NCU00170, DNAJ domain-containing protein, Neurospora crassa

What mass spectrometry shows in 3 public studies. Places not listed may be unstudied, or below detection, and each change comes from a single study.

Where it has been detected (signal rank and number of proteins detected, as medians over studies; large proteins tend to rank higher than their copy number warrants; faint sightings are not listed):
- mycelium | rank 570 of 3600 (1 study)
- cultured cells | rank 820 of 3200 (2 studies, 530 to 1100)
- conidia | rank 1300 of 3600 (1 study)